RPS10 (Small ribosomal subunit protein uS10c), Arabidopsis thaliana

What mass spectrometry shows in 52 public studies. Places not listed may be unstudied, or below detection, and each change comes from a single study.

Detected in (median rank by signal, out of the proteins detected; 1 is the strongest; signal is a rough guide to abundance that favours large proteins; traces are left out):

  phyllosphere (Methylobacterium extorquens with Arabidopsis thaliana)  no. 200 of 2200 (1 study)
  seedling  no. 550 of 3800 (15 studies, middle half 370 to 720)
  root  no. 790 of 7600 (3 studies, 560 to 2300)
  whole plant  no. 630 of 4600 (5 studies, 280 to 990)
  rosette  no. 520 of 3100 (4 studies, 230 to 910)
  leaf  no. 510 of 2600 (14 studies, middle half 350 to 1000)
  shoot  no. 870 of 4400 (5 studies, 440 to 3200)
  seedling (Arabidopsis thaliana with Actinacidiphila bryophytorum)  no. 650 of 2400 (1 study)
  seedling (Arabidopsis thaliana with Actinacidiphila cocklensis)  no. 700 of 2400 (1 study)
  leaf epidermis (Arabidopsis thaliana with Fusarium graminearum)  no. 1300 of 3600 (1 study)
  leaf epidermis  no. 1900 of 3700 (1 study)
  mature pollen  no. 2200 of 3700 (1 study)
  seed  no. 4000 of 7800 (1 study)

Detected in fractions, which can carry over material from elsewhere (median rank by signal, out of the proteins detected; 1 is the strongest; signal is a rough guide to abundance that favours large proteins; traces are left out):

  leaf, thylakoid membranes  no. 280 of 1100 (1 study)
  chloroplasts  no. 530 of 3700 (1 study)
  leaf, membranes  no. 660 of 2600 (1 study)
  shoot, thylakoids  no. 760 of 2600 (1 study)

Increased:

  clpc1 mutant vs wild type [seedlings of Arabidopsis thaliana Col-0]: 1.8x (n=3)
  lon1-1 mutant vs wild type Col-0 [8-day-old dark-grown seedlings of Arabidopsis thaliana]: 1.5x (n=3)

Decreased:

  simultaneous copper and iron deficiency vs control [rosette leaves of hydroponically grown Arabidopsis thaliana Col-0 plants]: 1.7x (n=4)
  bpg2-2 mutant vs wild type [3-day-old Arabidopsis thaliana seedlings]: 2.3x (n=3)
  heterozygous uS10c deletion vs wild type [3-day-old Arabidopsis thaliana seedlings]: 2x (n=3)
  bpg2 mutant with heterozygous uS10c deletion vs wild type [3-day-old Arabidopsis thaliana seedlings]: 6.8x (n=3)
  lincomycin vs untreated, in Col-0 [6-day-old Arabidopsis thaliana Col-0 seedlings]: 11x (n=3)
  lincomycin vs untreated, in gun1-102 mutant [6-day-old Arabidopsis thaliana gun1-102 mutant seedlings]: 13x (n=3)
  var1-1 mutant vs wild type, under cold stress at 12 °C [whole Arabidopsis thaliana plants]: 1.7x (n=3)
  nitrogen starvation vs control with nitrogen [Arabidopsis thaliana Col-0 plants]: 4.1x (n=4)
  nitrogen starvation vs control with nitrogen, in atg5 knockout [Arabidopsis thaliana plants]: 6.9x (n=4)
  nitrogen starvation vs control with nitrogen, in atg7 knockout [Arabidopsis thaliana plants]: 5.3x (n=4)
  nitrogen starvation vs control with nitrogen, in atg8 nine-gene mutant [Arabidopsis thaliana plants]: 4.8x (n=4)

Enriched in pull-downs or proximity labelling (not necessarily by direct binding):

  mtIF3-HA pull-down vs wild-type control pull-down [anti-HA pull-downs from mitochondria purified from Arabidopsis thaliana]: quantified only in mtIF3-HA (n=2)
  AtGRP7 RNA-bait pull-down vs empty beads [pull-downs with beads from nucleoplasmic protein extract of Arabidopsis thaliana]: 2.2x (n=4)